Title: Proteins co-purifying with catalytically inactive GFP-USP11 from Torin 1-treated human 293 cells

USP11 is a deubiquitinase, an enzyme that removes ubiquitin from proteins, and has been implicated in restraining autophagy. Here a GFP-tagged USP11 carrying the C318S mutation, which removes the active-site cysteine so that substrates may stay bound rather than being released, was overexpressed in human 293 cells. Cells were treated for 4 h with Torin 1, an mTOR inhibitor that induces autophagy. Proteins captured on anti-GFP beads were compared with those captured from cells expressing GFP alone.

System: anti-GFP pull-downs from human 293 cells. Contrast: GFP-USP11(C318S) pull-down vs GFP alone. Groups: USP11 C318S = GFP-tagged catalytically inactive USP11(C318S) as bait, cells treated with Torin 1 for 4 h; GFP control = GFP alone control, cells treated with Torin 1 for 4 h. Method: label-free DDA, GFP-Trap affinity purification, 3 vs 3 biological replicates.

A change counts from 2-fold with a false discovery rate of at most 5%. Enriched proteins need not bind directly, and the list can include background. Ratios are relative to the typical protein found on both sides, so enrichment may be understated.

Of 638 proteins compared, 78 were enriched.

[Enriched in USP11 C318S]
* USP7 (Ubiquitin carboxyl-terminal hydrolase 7) | 93-fold, 3/3 agree
* PKN2 (Serine/threonine-protein kinase N2) | 33-fold, 3/3 agree
* PGAM5 (Serine/threonine-protein phosphatase PGAM5, mitochondrial) | 22-fold, 3/3 agree
* GIGYF2 (GRB10-interacting GYF protein 2) | 15-fold, 3/3 agree
* RPS27A/UBA52/UBB/… (Ubiquitin-ribosomal protein eS31 fusion protein) | 13-fold, 3/3 agree
* NUP153 (Nuclear pore complex protein Nup153) | 8.4-fold, 3/3 agree
* POP1 (Ribonucleases P/MRP protein subunit POP1) | 7-fold, 3/3 agree
* BAG2 (BAG family molecular chaperone regulator 2) | 5.9-fold, 3/3 agree
* SDHA (Succinate dehydrogenase [ubiquinone] flavoprotein subunit, mitochondrial) | 4-fold, 3/3 agree
* HDAC2 (Histone deacetylase 2) | 3.9-fold, 3/3 agree
* RBBP7 (Histone-binding protein RBBP7) | 3.3-fold, 3/3 agree
* FARSA (Phenylalanine--tRNA ligase alpha subunit) | 3.2-fold, 3/3 agree
* HSPA8 (Heat shock cognate 71 kDa protein) | 3.2-fold, 3/3 agree
* SMC3 (Structural maintenance of chromosomes protein 3) | 2.9-fold, 3/3 agree
* PSMD3 (26S proteasome non-ATPase regulatory subunit 3) | 2.9-fold, 3/3 agree
* HSPA5 (Endoplasmic reticulum chaperone BiP) | 2.9-fold, 3/3 agree
* CCT6A (T-complex protein 1 subunit zeta) | 2.8-fold, 3/3 agree
* FASN (Fatty acid synthase) | 2.8-fold, 3/3 agree
* SNRNP200 (U5 small nuclear ribonucleoprotein 200 kDa helicase) | 2.7-fold, 3/3 agree
* PPP1CC/PPP1CA/PPP1CB (Serine/threonine-protein phosphatase PP1-gamma catalytic subunit) | 2.5-fold, 3/3 agree
* RAE1 (mRNA export factor RAE1) | 2.4-fold, 3/3 agree
* MTOR (Serine/threonine-protein kinase mTOR) | 2.4-fold, 3/3 agree
* QARS1 (Glutamine--tRNA ligase) | 2.4-fold, 3/3 agree
* TCP1 (T-complex protein 1 subunit alpha) | 2.2-fold, 3/3 agree
* UBR5 (E3 ubiquitin-protein ligase UBR5) | 2.1-fold, 3/3 agree
* USP9X (Ubiquitin carboxyl-terminal hydrolase 9X) | 2.1-fold, 3/3 agree

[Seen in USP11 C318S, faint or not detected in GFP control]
* USP11 (Ubiquitin carboxyl-terminal hydrolase 11) | 3/3 replicates
* TCEAL1 (Transcription elongation factor A protein-like 1) | 3/3 replicates
* MYCBP2 (E3 ubiquitin-protein ligase MYCBP2) | 3/3 replicates
* KEAP1 (Kelch-like ECH-associated protein 1) | 3/3 replicates
* BIRC6 (Dual E2 ubiquitin-conjugating enzyme/E3 ubiquitin-protein ligase BIRC6) | 3/3 replicates
* TRIP12 (E3 ubiquitin-protein ligase TRIP12) | 3/3 replicates
* DNAJC7 (DnaJ homolog subfamily C member 7) | 3/3 replicates
* HUWE1 (E3 ubiquitin-protein ligase HUWE1) | 3/3 replicates
* USP19 (Ubiquitin carboxyl-terminal hydrolase 19) | 3/3 replicates
* WRNIP1 (ATPase WRNIP1) | 3/3 replicates
* SSX2IP (Afadin- and alpha-actinin-binding protein) | 3/3 replicates
* CBS (Cystathionine beta-synthase) | 3/3 replicates
* DDB1 (DNA damage-binding protein 1) | 3/3 replicates
* TOPBP1 (DNA topoisomerase 2-binding protein 1) | 3/3 replicates
* KDM3B (Lysine-specific demethylase 3B) | 3/3 replicates
* ASCC3 (Activating signal cointegrator 1 complex subunit 3) | 3/3 replicates
* EEF1G (Elongation factor 1-gamma) | 3/3 replicates
* POM121C (Nuclear envelope pore membrane protein POM 121C) | 3/3 replicates
* YBX3 (Y-box-binding protein 3) | 3/3 replicates
* VCP (Transitional endoplasmic reticulum ATPase) | 3/3 replicates
* ZNF81 (Zinc finger protein 81) | 3/3 replicates
* EBP (3-beta-hydroxysteroid-Delta(8),Delta(7)-isomerase) | 3/3 replicates
* SRRT (Serrate RNA effector molecule homolog) | 3/3 replicates
* PSME3 (Proteasome activator complex subunit 3) | 3/3 replicates
* USP54 (Ubiquitin carboxyl-terminal hydrolase 54) | 3/3 replicates
* SRP54 (Signal recognition particle subunit SRP54) | 3/3 replicates
* HERC2 (E3 ubiquitin-protein ligase HERC2) | 3/3 replicates
* CCT2 (T-complex protein 1 subunit beta) | 3/3 replicates
* SPRYD3 (SPRY domain-containing protein 3) | 3/3 replicates
* RNF2 (E3 ubiquitin-protein ligase RING2) | 3/3 replicates
* UBE2O ((E3-independent) E2 ubiquitin-conjugating enzyme) | 3/3 replicates
* POLR2B (DNA-directed RNA polymerase II subunit RPB2) | 3/3 replicates
* ZUP1 (Zinc finger-containing ubiquitin peptidase 1) | 3/3 replicates
* HSPBP1 (Hsp70-binding protein 1) | 3/3 replicates
* POLR1A (DNA-directed RNA polymerase I subunit RPA1) | 3/3 replicates
* PSMD14 (26S proteasome non-ATPase regulatory subunit 14) | 3/3 replicates
* PEG10 (Retrotransposon-derived protein PEG10) | 3/3 replicates
* CCT8 (T-complex protein 1 subunit theta) | 3/3 replicates
* COPS2 (COP9 signalosome complex subunit 2) | 3/3 replicates
* MRPS26 (Small ribosomal subunit protein mS26) | 3/3 replicates
* ELP1 (Elongator complex protein 1) | 3/3 replicates
* DOCK7 (Dedicator of cytokinesis protein 7) | 3/3 replicates
* BOP1 (Ribosome biogenesis protein BOP1) | 3/3 replicates
* DDX42 (ATP-dependent RNA helicase DDX42) | 3/3 replicates
* COPS8 (COP9 signalosome complex subunit 8) | 3/3 replicates
* NFXL1 (NF-X1-type zinc finger protein NFXL1) | 3/3 replicates
* UROD (Uroporphyrinogen decarboxylase) | 3/3 replicates
* MON2 (Protein MON2 homolog) | 3/3 replicates
* NUP85 (Nuclear pore complex protein Nup85) | 3/3 replicates
* EIF3L (Eukaryotic translation initiation factor 3 subunit L) | 3/3 replicates
* RFC5 (Replication factor C subunit 5) | 3/3 replicates
* CCAR1 (Cell division cycle and apoptosis regulator protein 1) | 3/3 replicates

Many enzymes of the ubiquitin system are enriched with the bait, including the E3 ligases HUWE1, TRIP12, HERC2, UBR5, MYCBP2 and BIRC6, other deubiquitinases (USP7, USP9X, USP19), and ubiquitin itself. This fits an inactive deubiquitinase that holds onto ubiquitinated partners. Chaperones such as HSPA8 and the CCT subunits often bind overexpressed baits, so their enrichment may reflect folding of the tagged protein rather than a specific role in USP11 function.